Polar metabolites in human deceased-donor liver biopsies (LC-MS, negative mode)

Donor livers were biopsied by wedge excision of the right lobe during cold storage before transplantation, and the tissue was flash frozen. A targeted panel of central carbon and related metabolites was measured by reversed-phase LC-MS in negative ion mode. The donors died of various causes.

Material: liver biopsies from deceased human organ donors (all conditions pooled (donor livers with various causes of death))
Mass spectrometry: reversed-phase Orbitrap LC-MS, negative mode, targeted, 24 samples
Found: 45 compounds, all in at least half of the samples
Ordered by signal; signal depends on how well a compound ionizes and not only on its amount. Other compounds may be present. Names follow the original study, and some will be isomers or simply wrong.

| compound | detected in |
| --- | --- |
| Glycerol 2-phosphate or Glycerol 3-phosphate | 24/24 |
| Malic acid | 24/24 |
| Glyceraldehyde or Lactic acid | 24/24 |
| Glutamic acid | 24/24 |
| Inosine | 24/24 |
| Taurine | 24/24 |
| Gluconic acid or Gulonolactone | 24/24 |
| AMP | 24/24 |
| Hypoxanthine | 24/24 |
| Succinic acid | 24/24 |
| Hexose | 24/24 |
| Glutathione | 24/24 |
| Pyroglutamic acid | 24/24 |
| Glutamine | 24/24 |
| Glyceraldehyde | 24/24 |
| Ascorbic acid | 24/24 |
| Xanthine | 24/24 |
| Ribose 5-phosphate or Ribulose 5-phosphate | 24/24 |
| Uridine | 24/24 |
| Uric acid | 24/24 |
| Dihydroxyacetone phosphate | 24/24 |
| Phosphoethanolamine | 24/24 |
| N-Acetylneuraminic acid | 24/24 |
| N-Acetylglutamic acid | 24/24 |
| Fumaric acid | 24/24 |
| 6-Phosphogluconic acid | 24/24 |
| Threonine or Homoserine | 24/24 |
| Glucaric acid | 24/24 |
| N-Acetylaspartic acid | 24/24 |
| Fructose 1,6-bisphosphate | 24/24 |
| Adenine | 24/24 |
| Citric acid | 24/24 |
| 2-Hydroxyisobutyric acid | 24/24 |
| Guanosine | 24/24 |
| CMP | 24/24 |
| Glucuronic acid or Glucuronolactone or Galacturonic acid | 24/24 |
| Creatine | 24/24 |
| Uracil | 24/24 |
| Nicotinamide | 24/24 |
| 3-Hydroxy-3-methylglutaric acid | 24/24 |
| Glutaric acid | 24/24 |
| Citramalic acid | 24/24 |
| Ethylmalonic acid | 24/24 |
| 2-Hydroxyhippuric acid | 24/24 |
| Phosphoserine | 20/24 |

The list is rich in glycolysis-related metabolites and citric acid cycle intermediates such as glycerol phosphate, malate and succinate, alongside glutamate, taurine and glutathione. The purine breakdown products inosine and hypoxanthine rank high, as expected in liver held without blood flow, and xanthine and uric acid are also present. Succinate is also known to accumulate during ischemia.